== PE 32:1 ==

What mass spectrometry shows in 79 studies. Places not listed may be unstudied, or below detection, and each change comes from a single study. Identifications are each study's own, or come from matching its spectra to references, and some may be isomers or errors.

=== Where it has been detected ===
  blood plasma (Homo sapiens) | 9 studies
  liver (Mus musculus) | 8 studies
  head (Drosophila melanogaster) | 3 studies
  kidney (Mus musculus) | 3 studies
  retina (Mus musculus) | 3 studies
  sciatic nerve (Mus musculus) | 3 studies
  blood serum (Homo sapiens) | 2 studies
  Huh-7 Lok cells (Homo sapiens) | 2 studies
  feces (Homo sapiens) | 2 studies
  brain (Mus musculus) | 2 studies
  feces (Mus musculus) | 2 studies
  blood plasma (Mus musculus) | 2 studies
  macrophages (Mus musculus) | 2 studies
  skeletal muscle (Mus musculus) | 2 studies
  cerebral cortex (Mus musculus) | 2 studies
  blood serum (Mus musculus) | 2 studies
  cultured cells (Trypanosoma brucei brucei) | 2 studies
  eggs (Aedes albopictus) | 1 study
  leaf (Arabidopsis thaliana) | 1 study
  root (Arabidopsis thaliana) | 1 study
  urine (Homo sapiens) | 1 study
  Huh7 cells (Homo sapiens) | 1 study
  vitreous humor (Homo sapiens) | 1 study
  subcutaneous adipose tissue (Homo sapiens) | 1 study
  GSC 8-11 cells (Homo sapiens) | 1 study
  pancreatic cyst fluid (Homo sapiens) | 1 study
  skeletal muscle (Homo sapiens) | 1 study
  muscle (Homo sapiens) | 1 study
  liver (Homo sapiens) | 1 study
  BT-549 cells (Homo sapiens) | 1 study
  22Rv1 cells (Homo sapiens) | 1 study
  BE(1)N cells (Homo sapiens) | 1 study
  BE(2) cells (Homo sapiens) | 1 study
  CHLA-122 cells (Homo sapiens) | 1 study
  CHLA-136 cells (Homo sapiens) | 1 study
  CHLA-15 cells (Homo sapiens) | 1 study
  CHLA-20 cells (Homo sapiens) | 1 study
  COG-N-144 cells (Homo sapiens) | 1 study
  COG-N-145 cells (Homo sapiens) | 1 study
  hepatocytes (Homo sapiens) | 1 study
  umbilical cord blood plasma (Homo sapiens) | 1 study
  cord blood plasma (Homo sapiens) | 1 study
  brain organoids (Homo sapiens) | 1 study
  HEK293T cells (Homo sapiens) | 1 study
  thyroid (Homo sapiens) | 1 study
  frontal cortex (Homo sapiens) | 1 study
  A549 cells (Homo sapiens) | 1 study
  eye (Mus musculus) | 1 study
  small intestine (Mus musculus) | 1 study
  testis (Mus musculus) | 1 study
  embryonic fibroblasts (Mus musculus) | 1 study
  embryonic stem cells (Mus musculus) | 1 study
  induced pluripotent stem cells (Mus musculus) | 1 study
  dorsal root ganglion (Mus musculus) | 1 study
  cecal contents (Mus musculus) | 1 study
  epididymal adipose tissue (Mus musculus) | 1 study
  entorhinal cortex (Mus musculus) | 1 study
  primary visual cortex (Mus musculus) | 1 study
  cortical neurons (Mus musculus) | 1 study
  lung airways (Mus musculus) | 1 study
  activated B cells (Mus musculus) | 1 study
  CH12 cells (Mus musculus) | 1 study
  spinal cord (Mus musculus) | 1 study
  heart (Mus musculus) | 1 study
  mPDAC1 cells (Mus musculus) | 1 study
  pancreatic cancer cells (Mus musculus) | 1 study
  CD4+ T cells (Mus musculus) | 1 study
  blood plasma (Rattus norvegicus) | 1 study
  supraspinatus muscle (Rattus norvegicus) | 1 study
  distal colon (Rattus norvegicus) | 1 study
  colon (Rattus norvegicus) | 1 study
  intestinal neoplasm (Rattus norvegicus) | 1 study
  cultured cells (Saccharomyces cerevisiae) | 1 study
  feces (microbial community with Homo sapiens) | 1 study

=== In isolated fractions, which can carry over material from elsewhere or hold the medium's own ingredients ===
  culture medium (Cricetulus griseus) | 1 study
  frontal cortex, extracellular vesicles (Homo sapiens) | 1 study
  gastrocnemius muscle, mitochondria (Rattus norvegicus) | 1 study

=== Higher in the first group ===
  maternal blood plasma from pregnant women; delivery vs first trimester: 3.2-fold (n=56)
  plasma of female mice with experimental autoimmune encephalomyelitis; lauric acid-rich diet vs normal chow, both with vehicle: 12-fold (n=9)
  serum of adult male C57BL/6 mice; deoxycholic acid in drinking water vs plain water, both on high-fat diet: 1.7-fold (n=11)
  cerebral cortex of male C57BL/6J mice; aged (112 weeks) vs young (8 weeks): 1.7-fold (n=5)
  feces of adult C57BL/6 mice; Altered Schaedler Flora colonization vs germ-free: 4.9-fold (n=7)
  feces of adult C57BL/6 mice; specific-pathogen-free microbiota vs germ-free: 2.6-fold (n=6)
  left ventricle heart tissue of mice; infarct region 3 days after ischemia/reperfusion vs sham control: 2.4-fold (n=6)
  left ventricle heart tissue of mice; border region 3 days after ischemia/reperfusion vs sham control: 2.2-fold (n=6)
  heart of 75-day-old mice; CHCHD10 S55L mutant vs wild type, both on control diet: 2.9-fold (n=8)
  liver biopsies from human patients; cirrhosis vs normal liver: 1.6-fold (n=20)
  KrasG12D; Trp53-null mouse pancreatic ductal adenocarcinoma cells (mPDAC1) cultured in RPMI-1640; lipid-depleted vs lipid-replete serum, in RPMI: 4.6-fold (n=3)
  KrasG12D; Trp53-null mouse pancreatic ductal adenocarcinoma cells (mPDAC1) cultured in TIFM; lipid-depleted vs lipid-replete serum, in TIFM: 5.6-fold (n=3)
  thioglycollate-elicited peritoneal macrophages of male mice; high cholesterol/high fat diet vs normal diet, both wild type: 2.4-fold (n=9)
  thioglycollate-elicited peritoneal macrophages of male mice; high cholesterol/high fat diet vs normal diet, both Ldlr knockout: 3.3-fold (n=9)
  spinal cord of Plp1-iCKO-Myrf mice; Cre-positive (Myrf loss) vs Cre-negative, 12 weeks after tamoxifen: 1.7-fold (n=5)
  left supraspinatus muscle of rats; 10 days after rotator cuff tear vs before tear: 1.6-fold (n=5)
  left supraspinatus muscle of rats; 30 days after rotator cuff tear vs before tear: 1.9-fold (n=5)
  left supraspinatus muscle of rats; 60 days after rotator cuff tear vs before tear: 2.1-fold (n=5)

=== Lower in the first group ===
  serum of adult male C57BL/6 mice; high-fat diet vs chow diet, both with plain water: 2.2-fold (n=11)
  cecal contents of C57BL/6J mice; high-fat diet (placebo water) vs chow diet: 6.7-fold (n=3)
  cecal contents of C57BL/6J mice; vancomycin vs placebo, both on high-fat diet: quantified only in B6 HFD placebo (n=4)
  esophageal biopsy tissue from patients; esophageal adenocarcinoma vs healthy normal esophagus: 5.9-fold (n=10)
  heart of 75-day-old mice; high fat diet vs control diet, in CHCHD10 S55L heterozygous mice: 5.5-fold (n=8)
  liver of adult male C57BL/6J mice; high fat diet vs low fat diet, both with vehicle: 4.4-fold (n=12)
  liver of adult male C57BL/6JRcc mice; high-fat diet vs control diet after lactation, control diet from mother and during lactation: 2.5-fold (n=3)
  mouse pancreatic ductal adenocarcinoma mPDAC1 cells cultured in RPMI; alpha-eleostearic acid (50 uM, 24 h) vs vehicle, in RPMI: 1.7-fold (n=3)
  retina of mice; db/db diabetic vs db/m control: 1.8-fold (n=10)

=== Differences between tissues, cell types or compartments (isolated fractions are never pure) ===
  left ventricle heart tissue of mice; infarct vs remote region 3 days after ischemia/reperfusion: 2.7-fold higher (n=6)